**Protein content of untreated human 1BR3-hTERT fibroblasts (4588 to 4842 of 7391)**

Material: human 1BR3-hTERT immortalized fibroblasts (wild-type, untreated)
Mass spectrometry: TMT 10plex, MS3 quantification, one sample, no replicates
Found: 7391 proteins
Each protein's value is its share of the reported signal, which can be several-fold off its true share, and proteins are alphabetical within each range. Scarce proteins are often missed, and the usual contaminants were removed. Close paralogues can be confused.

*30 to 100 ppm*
Protein AAR2 homolog (AAR2); Adipogenesis regulatory factor (ADIRF); 2-aminoethanethiol dioxygenase (ADO); Agrin (AGRN); Alpha-protein kinase 2 (ALPK2); Anaphase-promoting complex subunit 4 (ANAPC4); AP-4 complex subunit epsilon-1 (AP4E1); Histone chaperone ASF1B (ASF1B); Cyclic AMP-dependent transcription factor ATF-2 (ATF2); V-type proton ATPase subunit G 1 (ATP6V1G1); Copper-transporting ATPase 1 (ATP7A); Ataxin-3 (ATXN3); BAG family molecular chaperone regulator 1 (BAG1); BAG family molecular chaperone regulator 4 (BAG4); BCL2/adenovirus E1B 19 kDa protein-interacting protein 2 (BNIP2); BRI3-binding protein (BRI3BP); Uncharacterized protein C1orf198 (C1orf198); Calpain-15 (CAPN15).
Calcium-regulated heat-stable protein 1 (CARHSP1); Coiled-coil domain-containing protein 167 (CCDC167); Cerebral cavernous malformations 2 protein (CCM2); CD320 antigen (CD320); CD99 antigen-like protein 2 (CD99L2); Cell division cycle-associated protein 2 (CDCA2); Centrosomal protein of 135 kDa (CEP135); Serine/threonine-protein kinase Chk1 (CHEK1); Rab proteins geranylgeranyltransferase component A 2 (CHML); Protein Churchill (CHURC1); Cytosolic iron-sulfur assembly component 3 (CIAO3); CDGSH iron-sulfur domain-containing protein 1 (CISD1); Calsyntenin-1 (CLSTN1); Collagen alpha-2(IV) chain (COL4A2); Atypical kinase COQ8B, mitochondrial (COQ8B); Coronin-7 (CORO7); Cytochrome c oxidase assembly protein COX20, mitochondrial (COX20); Copine-8 (CPNE8).
Protein cereblon (CRBN); Rootletin (CROCC); C-terminal-binding protein 2 (CTBP2); Uncharacterized protein CXorf38 (CXorf38); CXXC-type zinc finger protein 1 (CXXC1); Disheveled-associated activator of morphogenesis 2 (DAAM2); Dynactin subunit 5 (DCTN5); DET1- and DDB1-associated protein 1 (DDA1); Protein DDI1 homolog 2 (DDI2); ATP-dependent RNA helicase DDX55 (DDX55); Derlin-1 (DERL1); D-glutamate cyclase, mitochondrial (DGLUCY); 2-oxoadipate dehydrogenase complex component E1 (DHTKD1); Mitochondrial import inner membrane translocase subunit TIM14 (DNAJC19); Kinetochore-associated protein DSN1 homolog (DSN1); Dual specificity protein phosphatase 23 (DUSP23); Segment polarity protein dishevelled homolog DVL-2 (DVL2); Dynein light chain 2, cytoplasmic (DYNLL2).
Dynein light chain Tctex-type 1 (DYNLT1); Elongator complex protein 4 (ELP4); Endosome-associated-trafficking regulator 1 (ENTR1); DNA excision repair protein ERCC-1 (ERCC1); ERI1 exoribonuclease 3 (ERI3); Protein C-ets-1 (ETS1); Exocyst complex component 6 (EXOC6); FAS-associated death domain protein (FADD); Protein FAM171A1 (FAM171A1); F-box only protein 3 (FBXO3); Focadhesin (FOCAD); 40S small subunit processome assembly factor 1 (FSAF1); Gamma-aminobutyric acid receptor-associated protein (GABARAP); Polypeptide N-acetylgalactosaminyltransferase 3 (GALNT3); Glutamate--cysteine ligase regulatory subunit (GCLM); Ribosome-releasing factor 2, mitochondrial (GFM2); Glycerol kinase (GK); D-glucuronyl C5-epimerase (GLCE).
RAB6-interacting golgin (GORAB); Glycerol-3-phosphate acyltransferase 3 (GPAT3); Protein GPR108 (GPR108); G protein-regulated inducer of neurite outgrowth 1 (GPRIN1); Protein Aster-C (GRAMD1C); Gremlin-1 (GREM1); Genetic suppressor element 1 (GSE1); Transcription initiation factor IIA subunit 2 (GTF2A2); General transcription factor IIH subunit 3 (GTF2H3); General transcription factor IIH subunit 4 (GTF2H4); Beta-glucuronidase (GUSB); Glycogenin-1 (GYG1); Histone H3.1 (H3C1); Host cell factor 2 (HCFC2); Histone deacetylase 5 (HDAC5); Methyltransferase HEMK2 (HEMK2); BLOC-2 complex member HPS3 (HPS3); Histamine H1 receptor (HRH1).
Heat shock protein beta-8 (HSPB8); Huntingtin (HTT); Checkpoint protein HUS1 (HUS1); Iron-sulfur cluster assembly factor IBA57, mitochondrial (IBA57); Inhibitor of Bruton tyrosine kinase (IBTK); Integrator complex subunit 11 (INTS11); Iron-sulfur cluster assembly 1 homolog, mitochondrial (ISCA1); Integrin beta-3 (ITGB3); Integral membrane protein 2B (ITM2B); Protein jagunal homolog 1 (JAGN1); Junctional cadherin 5-associated protein (JCAD); Transcription factor Jun (JUN); Katanin p60 ATPase-containing subunit A1 (KATNA1); Protein KHNYN (KHNYN); Kinesin-like protein KIF7 (KIF7); Kinesin-associated protein 3 (KIFAP3); Kelch-like protein 11 (KLHL11); Trans-3-hydroxy-L-proline dehydratase (L3HYPDH).
Ragulator complex protein LAMTOR3 (LAMTOR3); Lysyl oxidase homolog 1 (LOXL1); Leucine-rich repeat and calponin homology domain-containing protein 1 (LRCH1); Beta-mannosidase (MANBA); Mitogen-activated protein kinase 3 (MAPK3); Mitogen-activated protein kinase 7 (MAPK7); MAP/microtubule affinity-regulating kinase 3 (MARK3); Calcium uniporter regulatory subunit MCUb, mitochondrial (MCUB); Mediator of RNA polymerase II transcription subunit 15 (MED15); Mediator of RNA polymerase II transcription subunit 18 (MED18); Menin (MEN1); tRNA (guanine-N(7)-)-methyltransferase (METTL1); Methyltransferase-like 26 (METTL26); Migration and invasion enhancer 1 (MIEN1); Muskelin (MKLN1); M-phase phosphoprotein 8 (MPHOSPH8); Large ribosomal subunit protein uL18m (MRPL18); Large ribosomal subunit protein bL32m (MRPL32).
Ribosome-recycling factor, mitochondrial (MRRF); Transcription termination factor 3, mitochondrial (MTERF3); Myotubularin-related protein 12 (MTMR12); N-acylethanolamine-hydrolyzing acid amidase (NAAA); ATP-dependent (S)-NAD(P)H-hydrate dehydratase (NAXD); Cytoplasmic protein NCK2 (NCK2); Nuclear receptor coactivator 3 (NCOA3); Protein NDRG3 (NDRG3); NADH dehydrogenase [ubiquinone] 1 alpha subcomplex assembly factor 3 (NDUFAF3); NADH dehydrogenase [ubiquinone] 1 subunit C2 (NDUFC2); Serine/threonine-protein kinase Nek4 (NEK4); Nuclear envelope integral membrane protein 1 (NEMP1); Neuroguidin (NGDN); Nucleoside diphosphate kinase B (NME2); Neurogranin (NRGN); Nurim (NRM); Non-structural maintenance of chromosomes element 1 homolog (NSMCE1); 5'-nucleotidase domain-containing protein 3 (NT5DC3).
2-oxoglutarate and iron-dependent oxygenase domain-containing protein 3 (OGFOD3); Olfactomedin-like protein 3 (OLFML3); Oxysterol-binding protein-related protein 6 (OSBPL6); Osteopetrosis-associated transmembrane protein 1 (OSTM1); Proteasomal ATPase-associated factor 1 (PAAF1); Serine/threonine-protein kinase PAK 4 (PAK4); Partitioning defective 3 homolog B (PARD3B); Poly(ADP-ribose) glycohydrolase (PARG); PAS domain-containing serine/threonine-protein kinase (PASK); Phosducin-like protein (PDCL); Peroxisomal membrane protein PEX16 (PEX16); PHD and RING finger domain-containing protein 1 (PHRF1); Phosphatidylinositol 4-kinase beta (PI4KB); GPI-anchor transamidase (PIGK); Phosphatidylinositol 4,5-bisphosphate 3-kinase catalytic subunit alpha isoform (PIK3CA); Phosphatidylinositol 3-kinase regulatory subunit beta (PIK3R2); Piwi-like protein 2 (PIWIL2); E3 ubiquitin-protein ligase Praja-2 (PJA2).
Tissue-type plasminogen activator (PLAT); Plasminogen receptor (KT) (PLGRKT); Phospholipid scramblase 3 (PLSCR3); Polyamine-modulated factor 1 (PMF1); RelA-associated inhibitor (PPP1R13L); Serine/threonine-protein phosphatase 2A catalytic subunit beta isoform (PPP2CB); Serine/threonine-protein phosphatase 2A 56 kDa regulatory subunit alpha isoform (PPP2R5A); Serine/threonine-protein phosphatase 2B catalytic subunit gamma isoform (PPP3CC); Palmitoyl-protein thioesterase 1 (PPT1); Paired mesoderm homeobox protein 1 (PRRX1); Receptor-type tyrosine-protein phosphatase S (PTPRS); R3H and coiled-coil domain-containing protein 1 (R3HCC1); Ras-related protein Rab-22A (RAB22A); Ras-related protein Rab-6A (RAB6A); Rab-like protein 2B (RABL2B); Rab-like protein 3 (RABL3); Ras-specific guanine nucleotide-releasing factor RalGPS2 (RALGPS2); Ras-related protein Rap-2c (RAP2C).
Serine hydrolase RBBP9 (RBBP9); RNA-binding protein 33 (RBM33); RNA binding motif protein, X-linked-like-1 (RBMXL1); Man(5)GlcNAc(2)-PP-dolichol translocation protein RFT1 (RFT1); Serine/threonine-protein kinase RIO3 (RIOK3); RecQ-mediated genome instability protein 1 (RMI1); Lysine-specific demethylase RSBN1L (RSBN1L); Retinoic acid receptor RXR-beta (RXRB); Secretory carrier-associated membrane protein 2 (SCAMP2); Scinderin (SCIN); Histone-lysine N-methyltransferase SETD1A (SETD1A); Sphingosine-1-phosphate phosphatase 1 (SGPP1); NAD-dependent protein deacetylase sirtuin-1 (SIRT1); Homeobox protein SIX5 (SIX5); Sodium-dependent phosphate transporter 2 (SLC20A2); Zinc transporter 7 (SLC30A7); Pre-mRNA-splicing factor SLU7 (SLU7); Mothers against decapentaplegic homolog 2 (SMAD2).
Sorting nexin-19 (SNX19); Son of sevenless homolog 1 (SOS1); Sperm-associated antigen 1 (SPAG1); Squalene monooxygenase (SQLE); Spermatid perinuclear RNA-binding protein (STRBP); Syntaxin-6 (STX6); Synaptopodin-2 (SYNPO2); Serine/threonine-protein kinase TAO1 (TAOK1); Transcription factor 12 (TCF12); Protein-glutamine gamma-glutamyltransferase 2 (TGM2); Thrombospondin-2 (THBS2); Metalloproteinase inhibitor 2 (TIMP2); Calcium load-activated calcium channel (TMCO1); Transmembrane protein 181 (TMEM181); Transmembrane protein 263 (TMEM263); Transmembrane and ubiquitin-like domain-containing protein 1 (TMUB1); Tumor necrosis factor receptor superfamily member 10D (TNFRSF10D); TOM1-like protein 1 (TOM1L1).
Tonsoku-like protein (TONSL); Transformer-2 protein homolog alpha (TRA2A); TNF receptor-associated factor 6 (TRAF6); Tetraspanin-6 (TSPAN6); TELO2-interacting protein 2 (TTI2); Tubulin beta-2A chain (TUBB2A); Terminal uridylyltransferase 4 (TUT4); Thioredoxin-like protein 4B (TXNL4B); Ubiquitin-conjugating enzyme E2 T (UBE2T); Ubiquitin-conjugating enzyme E2 variant 1 (UBE2V1); Ubiquitin-protein ligase E3B (UBE3B); E3 ubiquitin-protein ligase UBR2 (UBR2); Ubiquitin-fold modifier 1 (UFM1); Uridine phosphorylase 1 (UPP1); Unconventional prefoldin RPB5 interactor 1 (URI1); Upstream stimulatory factor 1 (USF1); Ubiquitin carboxyl-terminal hydrolase 28 (USP28); Ubiquitin carboxyl-terminal hydrolase 9Y (USP9Y).
UV radiation resistance-associated gene protein (UVRAG); Vesicle-associated membrane protein 5 (VAMP5); Vesicle-associated membrane protein 7 (VAMP7); Vacuolar protein sorting-associated protein 37B (VPS37B); Vacuolar protein sorting-associated protein 72 homolog (VPS72); Vesicle transport through interaction with t-SNAREs homolog 1B (VTI1B); WD repeat-containing protein 41 (WDR41); WD repeat-containing protein 7 (WDR7); Protein Wiz (WIZ); YEATS domain-containing protein 4 (YEATS4); Tyrosine-protein kinase Yes (YES1); Zinc finger and BTB domain-containing protein 4 (ZBTB4); Zinc finger CCCH-type antiviral protein 1-like (ZC3HAV1L); AN1-type zinc finger protein 6 (ZFAND6); mRNA decay activator protein ZFP36L1 (ZFP36L1); mRNA decay activator protein ZFP36L2 (ZFP36L2); Zinc finger MYM-type protein 2 (ZMYM2); Zinc finger protein 581 (ZNF581).
Zinc finger protein 593 (ZNF593); Zinc-regulated GTPase metalloprotein activator 1A (ZNG1A); Box C/D snoRNA protein 1 (ZNHIT6).